## Bifunctional riboflavin kinase/FMN phosphatase (FHY), Arabidopsis thaliana [Q84MD8]

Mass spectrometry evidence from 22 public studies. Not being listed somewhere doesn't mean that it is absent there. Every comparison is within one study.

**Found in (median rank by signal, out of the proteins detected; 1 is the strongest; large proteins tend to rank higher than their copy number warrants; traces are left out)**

* seed — no. 1900 of 7800 (1 study)
* root — no. 1700 of 5700 (6 studies, 1400 to 3300)
* shoot — no. 1900 of 5200 (4 studies, 890 to 4000)
* cell suspension culture — no. 2000 of 4800 (1 study)
* cultured cells — no. 2100 of 5100 (2 studies, 1300 to 2900)
* seedling — no. 2700 of 5400 (9 studies, middle half 2500 to 3400)
* whole plant — no. 3000 of 4900 (3 studies, 2000 to 4600)

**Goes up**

* Cvi-0 vs Col-0, imbibed seeds, monosomal fraction, in seeds of Arabidopsis thaliana accession Cvi-0 vs seeds of Arabidopsis thaliana accession Col-0: 3.3x (n=3)
* light-grown vs dark-grown, in Arabidopsis thaliana cell suspension cultures: 1.7x (n=4)
* nitrogen starvation vs control with nitrogen, in Arabidopsis thaliana Col-0 plants: 1.6x (n=4)
* carbon starvation vs control with carbon, in atg5 knockout, in Arabidopsis thaliana plants: 1.7x (n=4)
* nitrogen starvation vs control with nitrogen, in atg5 knockout, in Arabidopsis thaliana plants: 1.9x (n=4)

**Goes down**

* phosphate vs phosphate-starved, in Arabidopsis thaliana suspension cell cultures: 2.1x (n=4)
* phosphate vs phosphite, in Arabidopsis thaliana suspension cell cultures: 1.5x (n=4)